**Small molecules in culture medium from human HT-29 colon cancer cells given a buffer control**

HT-29 is a human colorectal adenocarcinoma cell line with intestinal epithelial features. Here the cells were exposed only to the buffer in which a protein called Bxa is supplied, as the control for Bxa treatment. The culture supernatant was collected, extracted with isopropanol and measured by hydrophilic-interaction LC-MS in positive ion mode against a panel of known compounds.

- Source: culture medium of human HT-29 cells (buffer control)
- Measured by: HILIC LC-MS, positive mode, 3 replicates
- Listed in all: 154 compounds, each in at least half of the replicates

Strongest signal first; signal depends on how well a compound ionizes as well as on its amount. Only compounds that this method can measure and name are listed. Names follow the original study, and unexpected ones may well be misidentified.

- Thiamine
- Nicotinamide
- Leucine
- Isoleucine
- LPC 16:0
- N6,N6,N6-Trimethyllysine
- LPC 18:3
- Cystine
- Hypoxanthine
- Pseudouridine
- N6,N6-Dimethyllysine
- Xanthine
- Allantoin
- LPC 18:1
- Uric acid
- Urocanic acid
- Homoarginine
- Methylimidazoleacetic acid
- SM with a 18:0 acyl chain
- N1-Acetylspermidine
- SM with a 22:1 acyl chain
- N6-Methyllysine
- Arginine
- LPC 16:1
- LPC 18:0
- N-Acetylornithine
- Glutamine
- SM with a 18:1 acyl chain
- Phenylalanine
- N-Acetyltryptophan
- N2,N2-Dimethylguanosine
- Gly-Gly
- Lysine
- LPC 20:3
- LPC 14:0
- N-Acetylputrescine
- PC O-38:6
- Betaine
- Glycocholic acid
- Histidine
- CAR 5:0;DC
- PC O-36:5
- PC 34:3
- N6-Acetyllysine
- Pro-Gly
- Tyrosine
- Creatinine
- Tryptophan
- Phosphocholine
- Carnitine
- Tyramine
- N-Lauroylglycine
- Cytidine
- Biliverdin
- CAR DC 3:0;Me
- Myristoleic acid
- N4-Acetylcytidine
- Methionine
- Biotin
- Glycerophosphocholine
- Valine
- PE 38:4
- CAR 2:0
- Histidinol
- Imidazoleacetic acid
- LPC 22:6
- Indole
- N-Acetylleucine
- Biopterin
- Guanine
- CAR 4:0
- Putrescine
- LPC 20:5
- N-alpha-Acetylarginine
- Imidazolepropionic acid
- Creatine
- ADMA
- CAR 3:0
- Inosine
- PC O-34:3
- PE P-36:5
- PE P-38:7
- Linoleoyl ethanolamide
- PC 34:4
- Glu-Lys
- N-Acetylgalactosamine
- PE 36:2
- PE P-38:5
- Caprylic acid
- 5'-Methylthioadenosine
- Proline
- C-Glycosyltryptophan
- Deoxyguanosine
- PE 38:6
- Agmatine
- CAR 5:0
- Phytosphingosine
- Glucose
- Indoleacetic acid
- LPE 16:0
- Threonine
- Acisoga
- Guanosine
- LPE 16:1
- Alanine
- DOPA
- N-Acetylaspartic acid
- CAR 14:2
- Ectoine
- N1,N12-Diacetylspermine
- Methyl N-methylanthranilate
- Methylguanidine
- Pyridoxamine
- SM with a 14:0 acyl chain
- Glutamic acid
- Carnosine
- PE P-36:3
- Arachidoyl ethanolamide
- Adenosine
- Kynurenic acid
- NMMA
- Ornithine
- Cytosine
- Spermidine
- Citrulline
- Ribothymidine
- Serine
- N-Acetylalanine
- Hydroxyproline
- CAR 6:0
- Xanthosine
- Taurine
- N-Methylhistamine
- Methionine sulfoxide
- Asparagine
- Thyroxine
- Dimethylglycine
- CAR 5:1
- CAR 4:0;OH
- CAR 16:0
- Anserine
- CAR 18:1
- CAR 7:0
- Serotonin
- SDMA
- CAR 12:0
- CAR 10:0
- Glycine
- CAR 9:0
- CAR 12:1
- Histamine
- Anthranilic acid
- Pyroglutamic acid
- N-Carbamoyl-beta-alanine

The top of the list is dominated by ordinary culture-medium ingredients, including the vitamins thiamine and nicotinamide and the branched-chain amino acids leucine and isoleucine, so it largely reflects spent medium rather than what the cells release. Lysophosphatidylcholines such as LPC 16:0 and LPC 18:3 rank fairly high and may partly come from serum in the medium. Peak areas of different compounds also depend on how well each ionizes, so ranks across compounds are only a rough guide to amount.